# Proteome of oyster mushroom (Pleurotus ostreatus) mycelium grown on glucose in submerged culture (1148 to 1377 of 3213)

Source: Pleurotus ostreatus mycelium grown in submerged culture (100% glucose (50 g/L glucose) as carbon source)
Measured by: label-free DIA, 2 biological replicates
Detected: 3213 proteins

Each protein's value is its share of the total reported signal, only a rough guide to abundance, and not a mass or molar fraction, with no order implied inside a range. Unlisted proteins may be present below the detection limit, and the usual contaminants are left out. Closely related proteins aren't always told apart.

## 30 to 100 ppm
COX6B – Cytochrome c oxidase subunit
cyn1 – Cyanate hydratase
HTP1 – Heme-thiolate peroxidase
LSM8 – U6 snRNA-associated Sm-like protein LSm8
NDUFA5 – NDUFA5 subunit of NADH ubiquinone oxidoreductase
PLEOSDRAFT_1009246 – Metal ABC transporter permease
PLEOSDRAFT_1024674 – C2 domain-containing protein
PLEOSDRAFT_1025185 – Type VI secretion system baseplate subunit TssF
PLEOSDRAFT_1032546 – Alanine transaminase
PLEOSDRAFT_1032663 – Amidase domain-containing protein
PLEOSDRAFT_1034114 – Translocation protein SEC62
PLEOSDRAFT_1034258 – INTRADIOL_DIOXYGENAS domain-containing protein
PLEOSDRAFT_1034910 – Cerato-platanin
PLEOSDRAFT_1035175 – Alpha-galactosidase
PLEOSDRAFT_1036105 – BTB domain-containing protein
PLEOSDRAFT_1036996 – Histone deacetylase
PLEOSDRAFT_1037158 – UPF0160 protein MYG1, mitochondrial
PLEOSDRAFT_1037212 – Gamma-glutamyltranspeptidase
PLEOSDRAFT_1037272 – Aldedh domain-containing protein
PLEOSDRAFT_1038295 – Actin-related protein 4
PLEOSDRAFT_1038306 – Copper radical oxidase
PLEOSDRAFT_1039278 – EHN domain-containing protein
PLEOSDRAFT_1039529 – Dolichyl-diphosphooligosaccharide--protein glycosyltransferase subunit 1
PLEOSDRAFT_1041203 – Mitochondrial carrier protein
PLEOSDRAFT_1041583 – Tetratricopeptide-like helical
PLEOSDRAFT_1043178 – M20_dimer domain-containing protein
PLEOSDRAFT_1043519 – NAD(P)-bd_dom domain-containing protein
PLEOSDRAFT_1045442 – Structural maintenance of chromosomes protein
PLEOSDRAFT_1048302 – Protein kinase domain-containing protein
PLEOSDRAFT_1048733 – Protein kinase domain-containing protein
PLEOSDRAFT_1050002 – Ribosomal_L16 domain-containing protein
PLEOSDRAFT_1050656 – Macrofage activating glycoprotein
PLEOSDRAFT_1050747 – Dipeptidyl-peptidase V
PLEOSDRAFT_1051794 – MaoC-like domain-containing protein
PLEOSDRAFT_1051881 – Transket_pyr domain-containing protein
PLEOSDRAFT_1054511 – NodB homology domain-containing protein
PLEOSDRAFT_1055083 – Sm protein F
PLEOSDRAFT_1055514 – NADH-ubiquinone oxidoreductase subunit
PLEOSDRAFT_1055630 – Eukaryotic translation initiation factor 3 subunit D
PLEOSDRAFT_1056260 – Endoplasmic reticulum aminopeptidase 2
PLEOSDRAFT_1056434 – WD40 repeat-like protein
PLEOSDRAFT_1056609 – Mitochondrial carrier
PLEOSDRAFT_1056697 – N-acetylglucosamine-6-phosphate deacetylase
PLEOSDRAFT_1056853 – TOG domain-containing protein
PLEOSDRAFT_1057607 – FAD-binding PCMH-type domain-containing protein
PLEOSDRAFT_1057842 – Mitochondrial Rho GTPase
PLEOSDRAFT_1057954 – PAS domain-containing protein
PLEOSDRAFT_1058647 – NmrA domain-containing protein
PLEOSDRAFT_1058708 – Abhydrolase_3 domain-containing protein
PLEOSDRAFT_1058940 – Glycosyltransferase family 20 protein
PLEOSDRAFT_1059071 – Abhydrolase_3 domain-containing protein
PLEOSDRAFT_1060211 – Argonaute-like protein
PLEOSDRAFT_1060405 – Glycosyltransferase family 69 protein
PLEOSDRAFT_1060409 – PCI domain-containing protein
PLEOSDRAFT_1060454 – DUF125-domain-containing protein
PLEOSDRAFT_1060652 – MICOS complex subunit MIC10
PLEOSDRAFT_1060814 – PCI domain-containing protein
PLEOSDRAFT_1061041 – DUF1681 domain-containing protein
PLEOSDRAFT_1061063 – NADH:ubiquinone reductase (non-electrogenic)
PLEOSDRAFT_1061347 – PITH domain-containing protein
PLEOSDRAFT_1062029 – SWIRM-domain-containing protein
PLEOSDRAFT_1062070 – Histone H2A
PLEOSDRAFT_1062373 – P-loop containing nucleoside triphosphate hydrolase protein
PLEOSDRAFT_1062479 – TauD domain-containing protein
PLEOSDRAFT_1062548 – Ras protein
PLEOSDRAFT_1062898 – AAA domain-containing protein
PLEOSDRAFT_1063313 – Protein kinase domain-containing protein
PLEOSDRAFT_1064506 – Eukaryotic translation initiation factor 3 subunit M
PLEOSDRAFT_1065065 – Endoplasmic oxidoreductin
PLEOSDRAFT_1065319 – NTP_transferase domain-containing protein
PLEOSDRAFT_1065770 – Vacuolar protein sorting/targeting protein 10
PLEOSDRAFT_1065969 – SFM domain-containing protein
PLEOSDRAFT_1066084 – Splicing factor U2AF subunit
PLEOSDRAFT_1066752 – Beta-galactosidase
PLEOSDRAFT_1066840 – NMO domain-containing protein
PLEOSDRAFT_1067519 – Survival factor 1
PLEOSDRAFT_1067551 – Serine/threonine-protein phosphatase
PLEOSDRAFT_1067605 – DnaJ-domain-containing protein
PLEOSDRAFT_1067707 – Ubiquitin carboxyl-terminal hydrolase
PLEOSDRAFT_1067796 – Prefoldin subunit 3
PLEOSDRAFT_1067985 – Defective in cullin neddylation protein
PLEOSDRAFT_1068054 – Importin N-terminal domain-containing protein
PLEOSDRAFT_1068464 – Acetoin reductase family protein
PLEOSDRAFT_1069043 – CAAX prenyl protease
PLEOSDRAFT_1069268 – HABP4_PAI-RBP1 domain-containing protein
PLEOSDRAFT_1069313 – Cyclin-dependent kinases regulatory subunit
PLEOSDRAFT_1069316 – Annexin
PLEOSDRAFT_1071425 – NADH-ubiquinone oxidoreductase B12 subunit
PLEOSDRAFT_1071633 – Hydroxymethylglutaryl-CoA synthase
PLEOSDRAFT_1071657 – DnaJ-X domain-containing protein
PLEOSDRAFT_1072926 – Protein kinase domain-containing protein
PLEOSDRAFT_1074118 – S-adenosyl-L-methionine-dependent methyltransferase
PLEOSDRAFT_1074555 – Zf-ZPR1-domain-containing protein
PLEOSDRAFT_1074646 – Guanine nucleotide-binding protein alpha-2 subunit
PLEOSDRAFT_1075193 – Cell polarity protein
PLEOSDRAFT_1075411 – COP9 signalosome complex subunit 2
PLEOSDRAFT_1075504 – Raptor_N domain-containing protein
PLEOSDRAFT_1076290 – GTP-binding protein rhb1
PLEOSDRAFT_1077233 – Uso1_p115_head domain-containing protein
PLEOSDRAFT_1077679 – Kinase-like protein
PLEOSDRAFT_1078634 – PITH domain-containing protein
PLEOSDRAFT_1078804 – Casein kinase II subunit beta
PLEOSDRAFT_1079138 – Amino_oxidase domain-containing protein
PLEOSDRAFT_1080037 – PLC-like phosphodiesterase
PLEOSDRAFT_1080105 – Mannose-P-dolichol utilization defect 1 protein homolog
PLEOSDRAFT_1080590 – Secreted protein
PLEOSDRAFT_1080674 – GS catalytic domain-containing protein
PLEOSDRAFT_1081187 – Deuterolysin
PLEOSDRAFT_1082394 – Ribosomal protein
PLEOSDRAFT_1087183 – FAD-binding PCMH-type domain-containing protein
PLEOSDRAFT_1087613 – DJ-1_PfpI domain-containing protein
PLEOSDRAFT_1087846 – Dihydrodipicolinate synthetase
PLEOSDRAFT_1087855 – Replication protein A, subunit RPA32
PLEOSDRAFT_1087857 – Histone H1
PLEOSDRAFT_1087939 – Epimerase domain-containing protein
PLEOSDRAFT_1088499 – MPN domain-containing protein
PLEOSDRAFT_1088573 – DUF866-domain-containing protein
PLEOSDRAFT_1089032 – Glyco_hydro_cc domain-containing protein
PLEOSDRAFT_1089438 – PRA1 family protein
PLEOSDRAFT_1089449 – SER_THR_PHOSPHATASE domain-containing protein
PLEOSDRAFT_1089566 – Zn(2)-C6 fungal-type domain-containing protein
PLEOSDRAFT_1089793 – F-box domain-containing protein
PLEOSDRAFT_1089988 – Macrofage activating glycoprotein
PLEOSDRAFT_1090454 – Protein phosphatase methylesterase 1
PLEOSDRAFT_1090480 – Amino acid permease
PLEOSDRAFT_1090600 – Oxysterol-binding protein
PLEOSDRAFT_1090711 – Stress protein DDR48
PLEOSDRAFT_1090751 – 2,4-dienoyl-CoA reductase ((3E)-enoyl-CoA-producing)
PLEOSDRAFT_1090971 – Phospholipase C/P1 nuclease domain-containing protein
PLEOSDRAFT_1091014 – NAD-binding protein
PLEOSDRAFT_1091136 – Acetyl-coenzyme A synthetase
PLEOSDRAFT_1091186 – 1,3-beta-glucan synthase
PLEOSDRAFT_1091202 – FAD-binding PCMH-type domain-containing protein
PLEOSDRAFT_1091494 – 50S ribosomal protein L27
PLEOSDRAFT_1091569 – Protein kinase domain-containing protein
PLEOSDRAFT_1091820 – Glycosyltransferase family 20 protein
PLEOSDRAFT_1091957 – Sec24-related protein
PLEOSDRAFT_1091973 – HPt domain-containing protein
PLEOSDRAFT_1092050 – L51_S25_CI-B8 domain-containing protein
PLEOSDRAFT_1092732 – Phosphotransferase
PLEOSDRAFT_1093037 – MFS domain-containing protein
PLEOSDRAFT_1093440 – NAD-P-binding protein
PLEOSDRAFT_1093646 – PHD-type domain-containing protein
PLEOSDRAFT_1094475 – DUF410-domain-containing protein
PLEOSDRAFT_1094614 – Actin-like ATPase domain-containing protein
PLEOSDRAFT_1094786 – Protein kinase domain-containing protein
PLEOSDRAFT_1094819 – EHN domain-containing protein
PLEOSDRAFT_1095023 – 3'(2'),5'-bisphosphate nucleotidase
PLEOSDRAFT_1095974 – Ferroxidase
PLEOSDRAFT_1096037 – Plant-expansin-like protein
PLEOSDRAFT_1096672 – Alpha/beta-hydrolase
PLEOSDRAFT_1096935 – Cytochrome P450
PLEOSDRAFT_1097379 – XPGI domain-containing protein
PLEOSDRAFT_1097411 – Non-specific serine/threonine protein kinase
PLEOSDRAFT_1098108 – RNI-like protein
PLEOSDRAFT_1098832 – Putative GMC-oxidase
PLEOSDRAFT_1099139 – UBC core domain-containing protein
PLEOSDRAFT_1099406 – ADF-H domain-containing protein
PLEOSDRAFT_1099577 – DUF4604 domain-containing protein
PLEOSDRAFT_1099587 – PALP domain-containing protein
PLEOSDRAFT_1101117 – DUF432 domain-containing protein
PLEOSDRAFT_1101341 – Peptide-N4-(N-acetyl-beta-glucosaminyl)asparagine amidase A
PLEOSDRAFT_1102145 – DUF953 domain-containing protein
PLEOSDRAFT_1102341 – NAD(P)-bd_dom domain-containing protein
PLEOSDRAFT_1103463 – FAT domain-containing protein
PLEOSDRAFT_1103890 – DUF1833 domain-containing protein
PLEOSDRAFT_1104142 – Pre-mRNA-splicing factor RSE1
PLEOSDRAFT_1105413 – Protein kinase domain-containing protein
PLEOSDRAFT_1105423 – Lid2 complex component snt2
PLEOSDRAFT_1105556 – PKS_ER domain-containing protein
PLEOSDRAFT_1106903 – AAA domain-containing protein
PLEOSDRAFT_1108523 – Actin-like ATPase domain-containing protein
PLEOSDRAFT_1110274 – Argonaute-like protein
PLEOSDRAFT_1110282 – SNF5-domain-containing protein
PLEOSDRAFT_1110544 – Pyruvate carboxyltransferase domain-containing protein
PLEOSDRAFT_1111277 – RNA-binding protein lark
PLEOSDRAFT_1111838 – Ribosomal_L2_C domain-containing protein
PLEOSDRAFT_1111942 – Calcineurin subunit B
PLEOSDRAFT_1112287 – HAD-like protein
PLEOSDRAFT_1112695 – Probable electron transfer flavoprotein subunit alpha
PLEOSDRAFT_1112723 – EB domain-containing protein
PLEOSDRAFT_1112854 – WD40 repeat-like protein
PLEOSDRAFT_1113189 – Methyltransf_11 domain-containing protein
PLEOSDRAFT_1113407 – Cytochrome P450
PLEOSDRAFT_1114245 – CUE domain-containing protein
PLEOSDRAFT_1114418 – HTH cro/C1-type domain-containing protein
PLEOSDRAFT_1114470 – FHA domain-containing protein
PLEOSDRAFT_1114576 – DUF4336 domain-containing protein
PLEOSDRAFT_152177 – Stress-response A/B barrel domain-containing protein
PLEOSDRAFT_153474 – Aldehyde dehydrogenase (NAD(+))
PLEOSDRAFT_154934 – Leuk-A4-hydro_C domain-containing protein
PLEOSDRAFT_156890 – WD_REPEATS_REGION domain-containing protein
PLEOSDRAFT_158498 – Ald_Xan_dh_C domain-containing protein
PLEOSDRAFT_158506 – Aldo_ket_red domain-containing protein
PLEOSDRAFT_158547 – EthD domain-containing protein
PLEOSDRAFT_159193 – Class E vacuolar protein-sorting machinery protein HSE1
PLEOSDRAFT_159224 – dTMP kinase
PLEOSDRAFT_160414 – zf-Tim10_DDP domain-containing protein
PLEOSDRAFT_161982 – Cytochrome P450
PLEOSDRAFT_162138 – Amino_oxidase domain-containing protein
PLEOSDRAFT_162491 – Uncharacterized protein
PLEOSDRAFT_163326 – Secreted protein
PLEOSDRAFT_172359 – Pre-mRNA-splicing factor CEF1
PLEOSDRAFT_172519 – Translation machinery-associated protein 22
PLEOSDRAFT_172939 – SAC domain-containing protein
PLEOSDRAFT_175606 – Chitin deacetylase
PLEOSDRAFT_19748 – Pirin
PLEOSDRAFT_23722 – Signal recognition particle subunit SRP68
PLEOSDRAFT_27673 – Nop domain-containing protein
PLEOSDRAFT_29824 – Protein kinase domain-containing protein
PLEOSDRAFT_34402 – Acetyl-CoA synthetase-like protein
PLEOSDRAFT_38101 – Polyadenylate tail-binding protein
PLEOSDRAFT_39974 – Cysteine proteinase 1, mitochondrial
PLEOSDRAFT_40394 – Guanylate kinase
PLEOSDRAFT_40942 – Glycoside hydrolase family 16 protein
PLEOSDRAFT_42791 – Glycoside hydrolase family 5 protein
PLEOSDRAFT_48395 – AAA domain-containing protein
PLEOSDRAFT_48560 – Thiamine_BP domain-containing protein
PLEOSDRAFT_48878 – Probable vacuolar protein sorting-associated protein 16 homolog
PLEOSDRAFT_49497 – Splicing factor, CC1-like protein
PLEOSDRAFT_50204 – CBFD_NFYB_HMF domain-containing protein
PLEOSDRAFT_50455 – 3-isopropylmalate dehydrogenase
PLEOSDRAFT_50479 – Eukaryotic translation initiation factor 3 subunit F
PLEOSDRAFT_60644 – Elongation factor 3
PLEOSDRAFT_61051 – Vacuolar protein sorting-associated protein 35
PLEOSDRAFT_61326 – YTH domain-containing protein
PLEOSDRAFT_61374 – UBC core domain-containing protein
plyB – Pleurotolysin B
PSD2 – Phosphatidylserine decarboxylase proenzyme 2
TIF35 – Eukaryotic translation initiation factor 3 subunit G